# Serum metabolites of children in Burkina Faso before malaria infection, positive-ion reversed-phase LC-MS

Serum was collected from children aged 5 to 12 living in a malaria-endemic district of Burkina Faso, at enrolment while they were free of Plasmodium falciparum infection. The serum was extracted with methanol and profiled on a commercial untargeted platform. This list comes from the reversed-phase method run in positive ion mode, which favours amino acids, acylcarnitines, choline derivatives and other basic compounds.

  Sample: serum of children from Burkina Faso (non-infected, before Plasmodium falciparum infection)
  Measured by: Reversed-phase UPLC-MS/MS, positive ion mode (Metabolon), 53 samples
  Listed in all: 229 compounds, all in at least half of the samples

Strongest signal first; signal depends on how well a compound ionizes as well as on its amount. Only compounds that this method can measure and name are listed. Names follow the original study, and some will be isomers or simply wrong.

Glutamine; Proline; Valine; Carnitine; Betaine; Phenylalanine; Arginine; Leucine; Alanine; Isoleucine; Creatinine; Lysine; Tryptophan; Glutamic acid; alpha-Tocopherol; Threonine; Methionine; Ornithine; Choline; Tyrosine; Cholesterol; Asparagine; CAR 2:0; Citrulline; Serine; Creatine; Glycine; Urea; Taurine.
Glycerophosphocholine; trans-4-Hydroxyproline; Aspartic acid; Cystine; ADMA or SDMA; Pipecolic acid; Trigonelline: found in 52 of 53; Citric acid; Pro-Hyp-Pro; 3-Methylhistidine; Bilirubin; Deoxycarnitine; CAR 3:0; gamma-Glutamylglutamine; 2-Aminobutyric acid; Trimethylamine N-oxide; 2-Piperidinone; Tryptophan betaine; Cysteinylglycine disulfide (tentative); Dimethylglycine; N6-Methyllysine; gamma-Tocopherol or beta-Tocopherol; N,N,N-Trimethyl-alanylproline betaine; N6,N6-Dimethyllysine: found in 52 of 53; Kynurenine; Stachydrine; N6,N6,N6-Trimethyllysine; 5-Aminovaleric acid betaine; CAR 18:1.
CAR 16:0; Pyroglutamine (tentative); Phosphate; CAR 4:0; Methionine sulfoxide; 1-Methylhistidine; Linoleoylcholine (tentative); Homoarginine; Serotonin; Palmitoylcholine; CAR 18:2 (tentative); S-Methylcysteine sulfoxide; 3-Aminoisobutyric acid; Hypotaurine; N-Acetylisoputreanine; Glycylvaline; Bilirubin (tentative); Retinol; CAR 10:0; Arachidonoylcholine; N-Acetylglycine; Stearoylcholine (tentative); Oleoylcholine; Glycerophosphoethanolamine; Ergothioneine; Thioproline; 7-Methylguanine; N-Methylproline: found in 52 of 53; CAR 5:0.
CAR 8:0; beta-Alanine: found in 52 of 53; CAR 18:0; Cysteine; N-Methylpipecolic acid; gamma-Glutamylglycine; 2-Aminoheptanoic acid; Sphingosine 1-phosphate; CAR 10:1; beta-Cryptoxanthin; Sarcosine; N-Acetylglucosamine or N-Acetylgalactosamine; Imidazolelactic acid; CAR 14:1 (tentative); N1-Methyl-2-pyridone-5-carboxamide; 1-Methyl-4-imidazoleacetic acid; Glycodeoxycholic acid: found in 50 of 53; CAR 12:1: found in 52 of 53; 1-Methyladenosine; N-Monomethylarginine; Urocanic acid; Dihomo-linolenoylcholine; N-Acetylarginine; N1-Acetylspermidine or N8-Acetylspermidine; N-Acetylputrescine; 5-Hydroxylysine; Sphingosine; gamma-Glutamyllysine; N-Acetylneuraminic acid.
Methionine sulfone; gamma-Glutamylserine; Guanosine; Heme; 4-Guanidinobutanoic acid: found in 45 of 53; CAR 16:1 (tentative); 5-Methylthioribose (tentative); Cysteinylglycine; CAR 12:0: found in 50 of 53; CAR 24:0 (tentative); CAR 26:0 (tentative); 1-Ribosylimidazoleacetic acid (tentative); Indole-3-carboxaldehyde; 1-Pyrroline-5-carboxylic acid: found in 52 of 53; 3-Ureidopropionic acid; Biliverdin; gamma-Glutamylleucine; 3-Methoxytyrosine; CAR 14:0: found in 52 of 53; 2'-O-Methylcytidine; Cysteinylglycine disulfide; Docosahexaenoylcholine; Nicotinamide; gamma-Glutamylthreonine: found in 52 of 53; CAR 6:0; gamma-Glutamylmethionine; 2-Hydroxyglutaric acid; Imidazoleacetic acid; 3-Amino-2-piperidone.
Quinolinic acid; Argininic acid (tentative): found in 52 of 53; 2-Oxoarginine (tentative); CAR 20:4; Succinylcarnitine; Phenylacetylcarnitine: found in 52 of 53; CAR 20:3 (tentative); Hydroxyasparagine (tentative); Phosphocholine: found in 51 of 53; gamma-Glutamylcitrulline (tentative); CAR 5:0;DC: found in 46 of 53; Imidazolepropionic acid: found in 45 of 53; CAR 18:1;DC (tentative): found in 43 of 53; N-Acetylasparagine; Cholest-4-en-3-one; Sphinganine 1-phosphate; Guanidoacetic acid: found in 52 of 53; Isocitric acid; N,N-Dimethyl-5-aminovaleric acid: found in 50 of 53; gamma-Glutamylphenylalanine; 1-Methylinosine; Sphinganine; Lanthionine; CAR 26:1 (tentative); Spermidine; beta-Sitosterol: found in 51 of 53; gamma-Glutamylglutamic acid: found in 52 of 53; Adenine; Campesterol.
gamma-Glutamylalanine; N-Acetylhistidine; N-Acetylglutamine; Hercynine (tentative); Prolylglycine; gamma-Glutamylhistidine; 5'-Methylthioadenosine; Sphingadienine; N2,N2-Dimethylguanosine; Hydroxytrimethyllysine (tentative): found in 52 of 53; Glycerophosphoinositol (tentative); Glycerol 3-phosphate; CAR 20:2 (tentative); Formiminoglutamic acid: found in 43 of 53; Oxindole; N-Acetylcitrulline: found in 43 of 53; N-Acetylglutamic acid: found in 52 of 53; Homostachydrine (tentative): found in 50 of 53; N1-Methyl-4-pyridone-3-carboxamide: found in 43 of 53; 1-Methylnicotinamide: found in 49 of 53; CAR 6:0;DC; gamma-Glutamylisoleucine (tentative); Dimethyl sulfone: found in 52 of 53; 5-(Galactosylhydroxy)lysine; CAR 20:0 (tentative): found in 49 of 53; Picolinic acid: found in 52 of 53; Carboxyethyl-GABA: found in 46 of 53; Cytidine; Tiglylcarnitine: found in 47 of 53.
Phosphoethanolamine: found in 34 of 53; 3-Hydroxybutyrylglycine (tentative): found in 44 of 53; Methyl indole-3-acetate: found in 40 of 53; N1,N12-Diacetylspermine: found in 49 of 53; gamma-Glutamyl-2-aminobutyric acid: found in 44 of 53; N2-Acetyl-N6-methyllysine: found in 34 of 53; CAR 22:0 (tentative): found in 45 of 53; Leucylglycine: found in 43 of 53; Cytosine: found in 43 of 53; 3-Methylcytidine: found in 50 of 53; Anthranilic acid: found in 35 of 53; Cysteinesulfinic acid; Phe-Gly: found in 48 of 53; Glycerophosphoserine (tentative); CAR 9:0: found in 41 of 53; 4-Hydroxyglutamic acid: found in 50 of 53; Methylphosphate; S-Carboxymethylcysteine: found in 52 of 53; 1-Methyl-5-imidazoleacetic acid: found in 38 of 53; N-Acetylglucosaminylasparagine; N-Carbamoylalanine: found in 40 of 53; 2-Aminooctanoic acid: found in 52 of 53; S-Sulfocysteine: found in 51 of 53; AMP; Indoleacetylglutamine: found in 33 of 53; N-Acetylmethionine sulfoxide: found in 46 of 53.

Amino acids dominate, led by glutamine, proline and the branched-chain amino acids, followed by carnitine, betaine and creatinine, as expected for circulating serum. Heme and biliverdin are also detected and may partly reflect red-cell lysis during clotting.